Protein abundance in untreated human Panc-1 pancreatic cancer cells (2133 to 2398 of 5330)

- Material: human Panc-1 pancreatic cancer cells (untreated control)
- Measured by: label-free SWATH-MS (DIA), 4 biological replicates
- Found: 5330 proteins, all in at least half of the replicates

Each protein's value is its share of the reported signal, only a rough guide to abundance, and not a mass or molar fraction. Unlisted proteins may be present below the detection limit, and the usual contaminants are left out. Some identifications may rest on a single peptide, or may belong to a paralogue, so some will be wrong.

RUN and FYVE domain-containing protein 1 (RUFY1): 50 ppm; Retinol dehydrogenase 11 (RDH11): 50 ppm; Bis(5'-nucleosyl)-tetraphosphatase [asymmetrical] (NUDT2): 50 ppm; Cleavage and polyadenylation specificity factor subunit 7 (CPSF7): 50 ppm; Solute carrier family 12 member 7 (SLC12A7): 50 ppm; Catenin beta-1 (CTNNB1): 50 ppm; Aspartyl aminopeptidase (DNPEP): 50 ppm; RNA polymerase II-associated factor 1 homolog (PAF1): 50 ppm; CDKN2A-interacting protein (CDKN2AIP): 50 ppm; Phosducin-like protein 3 (PDCL3): 50 ppm; Phosphoribosyl pyrophosphate synthase-associated protein 2 (PRPSAP2): 50 ppm; Esterase OVCA2 (OVCA2): 50 ppm; CLIP-associating protein 2 (CLASP2): 49 ppm; Ribosome biogenesis protein BMS1 homolog (BMS1): 49 ppm; Nucleolar transcription factor 1 (UBTF): 49 ppm; Estradiol 17-beta-dehydrogenase 11 (HSD17B11): 49 ppm.
Zinc finger protein 593 (ZNF593): 49 ppm; Cleavage stimulation factor subunit 1 (CSTF1): 49 ppm; Acyl-CoA-binding protein (DBI): 49 ppm; High mobility group protein B2 (HMGB2): 49 ppm; Pre-mRNA-splicing factor SYF1 (XAB2): 49 ppm; BUB3-interacting and GLEBS motif-containing protein ZNF207 (ZNF207): 49 ppm; Proteasome assembly chaperone 1 (PSMG1): 49 ppm; PDZ and LIM domain protein 5 (PDLIM5): 49 ppm; N-terminal Xaa-Pro-Lys N-methyltransferase 1 (NTMT1): 49 ppm; Sperm-associated antigen 5 (SPAG5): 49 ppm; Bifunctional 3'-phosphoadenosine 5'-phosphosulfate synthase 1 (PAPSS1): 49 ppm; MICOS complex subunit MIC13 (MICOS13): 49 ppm; U3 small nucleolar ribonucleoprotein protein IMP4 (IMP4): 49 ppm; Large ribosomal subunit protein uL1m (MRPL1): 49 ppm; ATP-dependent DNA/RNA helicase DHX36 (DHX36): 49 ppm; Exosome complex component MTR3 (EXOSC6): 49 ppm.
Cytosolic Fe-S cluster assembly factor NUBP2 (NUBP2): 49 ppm; ADP/ATP translocase 1 (SLC25A4): 49 ppm; Probable ATP-dependent RNA helicase DDX56 (DDX56): 49 ppm; Protein scribble homolog (SCRIB): 49 ppm; Prolyl 3-hydroxylase 1 (P3H1): 48 ppm; Glutathione S-transferase theta-2 (GSTT2): 48 ppm; Sorting nexin-9 (SNX9): 48 ppm; NF-kappa-B-repressing factor (NKRF): 48 ppm; Nucleobindin-1 (NUCB1): 48 ppm; Protein BUD31 homolog (BUD31): 48 ppm; Putative ATP-dependent RNA helicase DHX57 (DHX57): 48 ppm; Protein YIPF3 (YIPF3): 48 ppm; TBC1 domain family member 15 (TBC1D15): 48 ppm; Protein cholesin (CHLSN): 48 ppm; Glutathione S-transferase 3, mitochondrial (MGST3): 48 ppm; Mitochondrial disaggregase (CLPB): 48 ppm.
Cleavage and polyadenylation specificity factor subunit 1 (CPSF1): 48 ppm; Condensin complex subunit 2 (NCAPH): 48 ppm; Protein disulfide-isomerase A5 (PDIA5): 48 ppm; Pre-mRNA 3'-end-processing factor FIP1 (FIP1L1): 48 ppm; Mini-chromosome maintenance complex-binding protein (MCMBP): 48 ppm; Nuclear pore complex protein Nup133 (NUP133): 48 ppm; Glycine cleavage system H protein, mitochondrial (GCSH): 48 ppm; CAAX prenyl protease 1 homolog (ZMPSTE24): 48 ppm; E3 ubiquitin-protein ligase RNF213 (RNF213): 48 ppm; WD repeat-containing protein 82 (WDR82): 48 ppm; Arfaptin-1 (ARFIP1): 48 ppm; ADP-ribose glycohydrolase MACROD1 (MACROD1): 48 ppm; Autophagy-related protein 16-1 (ATG16L1): 48 ppm; 28S rRNA (cytosine-C(5))-methyltransferase (NSUN5): 48 ppm; Tyrosine-protein phosphatase non-receptor type 23 (PTPN23): 48 ppm; Extended synaptotagmin-2 (ESYT2): 48 ppm.
Protein LZIC (LZIC): 48 ppm; Geranylgeranyl pyrophosphate synthase (GGPS1): 48 ppm; Histone chaperone ASF1B (ASF1B): 48 ppm; Histone deacetylase 2 (HDAC2): 48 ppm; GRB10-interacting GYF protein 2 (GIGYF2): 48 ppm; N-sulphoglucosamine sulphohydrolase (SGSH): 47 ppm; Ubiquitin carboxyl-terminal hydrolase 10 (USP10): 47 ppm; Inosine-5'-monophosphate dehydrogenase 1 (IMPDH1): 47 ppm; Large ribosomal subunit protein uL10m (MRPL10): 47 ppm; Scaffold protein ILK (ILK): 47 ppm; Large ribosomal subunit protein uL3m (MRPL3): 47 ppm; NADH dehydrogenase [ubiquinone] 1 alpha subcomplex subunit 12 (NDUFA12): 47 ppm; Protein SAAL1 (SAAL1): 47 ppm; COP9 signalosome complex subunit 3 (COPS3): 47 ppm; Protein dpy-30 homolog (DPY30): 47 ppm; E3 UFM1-protein ligase 1 (UFL1): 47 ppm.
Lariat debranching enzyme (DBR1): 47 ppm; PITH domain-containing protein 1 (PITHD1): 47 ppm; Immunoglobulin-binding protein 1 (IGBP1): 47 ppm; Small ribosomal subunit protein uS9m (MRPS9): 47 ppm; Superkiller complex protein 3 (SKIC3): 47 ppm; SH3 and PX domain-containing protein 2B (SH3PXD2B): 47 ppm; Exocyst complex component 3 (EXOC3): 47 ppm; Glutamine amidotransferase-like class 1 domain-containing protein 1 (GATD1): 47 ppm; Kin of IRRE-like protein 1 (KIRREL1): 47 ppm; Sulfhydryl oxidase 2 (QSOX2): 47 ppm; E3 ubiquitin-protein ligase RNF181 (RNF181): 47 ppm; KH domain-containing RNA-binding protein QKI (QKI): 47 ppm; Protein POLR1D, isoform 2 (POLR1D): 47 ppm; DNA-directed RNA polymerase II subunit RPB2 (POLR2B): 47 ppm; Survival of motor neuron-related-splicing factor 30 (SMNDC1): 47 ppm; NADH-cytochrome b5 reductase 1 (CYB5R1): 47 ppm.
Ras-related protein Rab-13 (RAB13): 47 ppm; Glucose 1,6-bisphosphate synthase (PGM2L1): 47 ppm; Probable glutathione peroxidase 8 (GPX8): 47 ppm; Peptidyl-tRNA hydrolase 2, mitochondrial (PTRH2): 47 ppm; cAMP-dependent protein kinase type I-beta regulatory subunit (PRKAR1B): 47 ppm; Activating signal cointegrator 1 complex subunit 3 (ASCC3): 47 ppm; HLA class I histocompatibility antigen, C alpha chain (HLA-C): 47 ppm; Serine/threonine-protein phosphatase 2A 56 kDa regulatory subunit delta isoform (PPP2R5D): 47 ppm; Core histone macro-H2A.2 (MACROH2A2): 47 ppm; Lysine-specific histone demethylase 1A (KDM1A): 47 ppm; Mitochondrial ribosome and complex I assembly factor AltMIEF1 (MIEF1): 47 ppm; Deoxycytidylate deaminase (DCTD): 47 ppm; PC4 and SFRS1-interacting protein (PSIP1): 47 ppm; Vesicle-associated membrane protein 7 (VAMP7): 47 ppm; Focal adhesion kinase 1 (PTK2): 46 ppm; Nucleolar complex protein 4 homolog (NOC4L): 46 ppm.
Na(+)/H(+) exchange regulatory cofactor NHE-RF1 (NHERF1): 46 ppm; Ribosome-recycling factor, mitochondrial (MRRF): 46 ppm; Peptidyl-prolyl cis-trans isomerase F, mitochondrial (PPIF): 46 ppm; WD repeat-containing protein 3 (WDR3): 46 ppm; Protein FAM3C (FAM3C): 46 ppm; CD81 antigen (CD81): 46 ppm; Isoamyl acetate-hydrolyzing esterase 1 homolog (IAH1): 46 ppm; Endophilin-B1 (SH3GLB1): 46 ppm; N-alpha-acetyltransferase 16, NatA auxiliary subunit (NAA16): 46 ppm; Transmembrane protein 14C (TMEM14C): 46 ppm; Protein ecdysoneless homolog (ECD): 46 ppm; Something about silencing protein 10 (UTP3): 46 ppm; UBX domain-containing protein 1 (UBXN1): 46 ppm; Small ribosomal subunit protein uS7m (MRPS7): 46 ppm; Protein XRP2 (RP2): 46 ppm; Syntaxin-12 (STX12): 46 ppm.
Tight junction protein 2 (TJP2): 46 ppm; Proteasome subunit beta type-9 (PSMB9): 46 ppm; Serine/threonine-protein phosphatase 2A 56 kDa regulatory subunit gamma isoform (PPP2R5C): 46 ppm; Lysosomal acid phosphatase (ACP2): 46 ppm; DCN1-like protein 1 (DCUN1D1): 46 ppm; BRI3-binding protein (BRI3BP): 46 ppm; Peripheral plasma membrane protein CASK (CASK): 46 ppm; Cell division cycle protein 20 homolog (CDC20): 46 ppm; Synaptogyrin-1 (SYNGR1): 46 ppm; ATPase family AAA domain-containing protein 3B (ATAD3B): 46 ppm; Peptidyl-prolyl cis-trans isomerase FKBP8 (FKBP8): 46 ppm; Nischarin (NISCH): 46 ppm; Large ribosomal subunit protein mL55 (MRPL55): 46 ppm; Diphosphoinositol polyphosphate phosphohydrolase 1 (NUDT3): 46 ppm; Dual specificity mitogen-activated protein kinase kinase 3 (MAP2K3): 46 ppm; Calcium-binding protein 39 (CAB39): 46 ppm.
Protein transport protein Sec24A (SEC24A): 46 ppm; Adenylyl cyclase-associated protein 2 (CAP2): 45 ppm; Disintegrin and metalloproteinase domain-containing protein 9 (ADAM9): 45 ppm; Peroxisomal 2,4-dienoyl-CoA reductase [(3E)-enoyl-CoA-producing] (DECR2): 45 ppm; AT-rich interactive domain-containing protein 1A (ARID1A): 45 ppm; WD repeat-containing protein 5 (WDR5): 45 ppm; RNA polymerase II-associated protein 3 (RPAP3): 45 ppm; NADH dehydrogenase [ubiquinone] 1 beta subcomplex subunit 3 (NDUFB3): 45 ppm; Beta/gamma crystallin domain-containing protein 1 (CRYBG1): 45 ppm; ADP-ribosylhydrolase ARH3 (ADPRS): 45 ppm; Inositol 1,4,5-trisphosphate-gated calcium channel ITPR1 (ITPR1): 45 ppm; Cation-dependent mannose-6-phosphate receptor (M6PR): 45 ppm; Calcium homeostasis endoplasmic reticulum protein (CHERP): 45 ppm; Proteasomal ATPase-associated factor 1 (PAAF1): 45 ppm; Type-1 angiotensin II receptor-associated protein (AGTRAP): 45 ppm; Tubulin beta-2A chain (TUBB2A): 45 ppm.
Cleavage stimulation factor subunit 3 (CSTF3): 45 ppm; Optic atrophy 3 protein (OPA3): 45 ppm; Protein MIX23 (MIX23): 45 ppm; Ethanolamine-phosphate cytidylyltransferase (PCYT2): 45 ppm; Cytosolic iron-sulfur assembly component 2B (CIAO2B): 45 ppm; U5 small nuclear ribonucleoprotein TSSC4 (TSSC4): 45 ppm; Splicing factor 1 (SF1): 45 ppm; Calmin (CLMN): 45 ppm; TRPM8 channel-associated factor 2 (TCAF2): 45 ppm; Eukaryotic translation initiation factor 1 (EIF1): 45 ppm; NHL repeat-containing protein 2 (NHLRC2): 45 ppm; Mitochondrial import inner membrane translocase subunit Tim10 (TIMM10): 45 ppm; Replication factor C subunit 5 (RFC5): 45 ppm; RNA-binding protein 42 (RBM42): 45 ppm; Melanoma-associated antigen D2 (MAGED2): 45 ppm; Large ribosomal subunit protein bL9m (MRPL9): 44 ppm.
Collagen alpha-1(I) chain (COL1A1): 44 ppm; Tumor susceptibility gene 101 protein (TSG101): 44 ppm; Caspase-7 (CASP7): 44 ppm; Sphingosine-1-phosphate lyase 1 (SGPL1): 44 ppm; Notchless protein homolog 1 (NLE1): 44 ppm; Palmitoyl-protein thioesterase ABHD10, mitochondrial (ABHD10): 44 ppm; Acyl-protein thioesterase 2 (LYPLA2): 44 ppm; Ras-related protein Rab-14 (RAB14): 44 ppm; Polycomb protein SUZ12 (SUZ12): 44 ppm; AP-3 complex subunit sigma-1 (AP3S1): 44 ppm; Beta-galactosidase (GLB1): 44 ppm; Serine/threonine-protein phosphatase 5 (PPP5C): 44 ppm; Histone H1.10 (H1-10): 44 ppm; Ubiquitin-conjugating enzyme E2 R2 (UBE2R2): 44 ppm; Elongation factor Ts, mitochondrial (TSFM): 44 ppm; Vesicle-associated membrane protein 8 (VAMP8): 44 ppm.
Disco-interacting protein 2 homolog B (DIP2B): 44 ppm; Gamma-soluble NSF attachment protein (NAPG): 44 ppm; Serine/arginine repetitive matrix protein 1 (SRRM1): 44 ppm; Lysosomal acid glucosylceramidase (GBA1): 44 ppm; Ubiquitin-conjugating enzyme E2 E3 (UBE2E3): 44 ppm; Serine/threonine-protein kinase WNK1 (WNK1): 44 ppm; Aldehyde dehydrogenase family 3 member A2 (ALDH3A2): 44 ppm; Sodium bicarbonate cotransporter 3 (SLC4A7): 44 ppm; Phosphatidylglycerophosphatase and protein-tyrosine phosphatase 1 (PTPMT1): 44 ppm; ATP-binding cassette sub-family C member 4 (ABCC4): 44 ppm; ER membrane protein complex subunit 6 (EMC6): 44 ppm; Transmembrane emp24 domain-containing protein 1 (TMED1): 44 ppm; Golgi SNAP receptor complex member 1 (GOSR1): 44 ppm; Kinesin-like protein KIF2C (KIF2C): 44 ppm; NADH dehydrogenase [ubiquinone] 1 beta subcomplex subunit 5, mitochondrial (NDUFB5): 43 ppm; Cdc42-interacting protein 4 (TRIP10): 43 ppm.
Ubiquitin carboxyl-terminal hydrolase 25 (USP25): 43 ppm; Centrosomal protein of 170 kDa (CEP170): 43 ppm; Nucleoporin NUP35 (NUP35): 43 ppm; Mediator of RNA polymerase II transcription subunit 29 (MED29): 43 ppm; Bax inhibitor 1 (TMBIM6): 43 ppm; Protein zwilch homolog (ZWILCH): 43 ppm; Rab3 GTPase-activating protein non-catalytic subunit (RAB3GAP2): 43 ppm; Biogenesis of lysosome-related organelles complex 1 subunit 2 (BLOC1S2): 43 ppm; Probable cytosolic iron-sulfur protein assembly protein CIAO1 (CIAO1): 43 ppm; Protein phosphatase 1B (PPM1B): 43 ppm; Major facilitator superfamily domain-containing protein 10 (MFSD10): 43 ppm; tRNA (adenine(58)-N(1))-methyltransferase non-catalytic subunit TRM6 (TRMT6): 43 ppm; Probable ATP-dependent RNA helicase DDX41 (DDX41): 43 ppm; Actin filament-associated protein 1-like 2 (AFAP1L2): 43 ppm; Probable E3 ubiquitin-protein ligase IRF2BPL (IRF2BPL): 43 ppm; Galectin-8 (LGALS8): 43 ppm.
EKC/KEOPS complex subunit TPRKB (TPRKB): 43 ppm; Nucleolar complex protein 3 homolog (NOC3L): 43 ppm; ERI1 exoribonuclease 3 (ERI3): 43 ppm; Liprin-beta-2 (PPFIBP2): 43 ppm; Dynactin subunit 4 (DCTN4): 43 ppm; 182 kDa tankyrase-1-binding protein (TNKS1BP1): 43 ppm; Renin receptor (ATP6AP2): 43 ppm; Aladin (AAAS): 43 ppm; Exocyst complex component 1 (EXOC1): 43 ppm; E3 ubiquitin-protein ligase SMURF1 (SMURF1): 43 ppm; Leucine-rich repeat-containing protein 20 (LRRC20): 43 ppm; VIP36-like protein (LMAN2L): 43 ppm; Protein THEM6 (THEM6): 43 ppm; Torsin-1A (TOR1A): 43 ppm; Mitochondrial import inner membrane translocase subunit Tim17-B (TIMM17B): 43 ppm; ATP-dependent RNA helicase SUPV3L1, mitochondrial (SUPV3L1): 43 ppm.
Probable N-acetyltransferase 14 (NAT14): 43 ppm; Nectin-2 (NECTIN2): 43 ppm; Serine hydroxymethyltransferase, cytosolic (SHMT1): 43 ppm; Sigma non-opioid intracellular receptor 1 (SIGMAR1): 43 ppm; Cell growth-regulating nucleolar protein (LYAR): 43 ppm; Transmembrane protein 65 (TMEM65): 43 ppm; Sorting nexin-5 (SNX5): 43 ppm; Transmembrane emp24 domain-containing protein 5 (TMED5): 43 ppm; Phosphatidate cytidylyltransferase, mitochondrial (TAMM41): 43 ppm; Nuclear pore complex protein Nup88 (NUP88): 43 ppm; Sialidase-1 (NEU1): 43 ppm; Interferon-induced transmembrane protein 1 (IFITM1): 43 ppm; E3 ubiquitin-protein ligase TRIM21 (TRIM21): 43 ppm; Sodium/potassium-transporting ATPase subunit beta-1 (ATP1B1): 43 ppm; Selenoprotein H (SELENOH): 42 ppm; Spliceosome-associated protein CWC15 homolog (CWC15): 42 ppm.
3-ketoacyl-CoA thiolase, peroxisomal (ACAA1): 42 ppm; NADH dehydrogenase [ubiquinone] 1 alpha subcomplex subunit 6 (NDUFA6): 42 ppm; F-box only protein 22 (FBXO22): 42 ppm; Neudesin (NENF): 42 ppm; Adaptin ear-binding coat-associated protein 1 (NECAP1): 42 ppm; Protein O-glucosyltransferase 1 (POGLUT1): 42 ppm; Proto-oncogene tyrosine-protein kinase Src (SRC): 42 ppm; ER membrane protein complex subunit 5 (MMGT1): 42 ppm; SWI/SNF complex subunit SMARCC1 (SMARCC1): 42 ppm; Large subunit GTPase 1 homolog (LSG1): 42 ppm.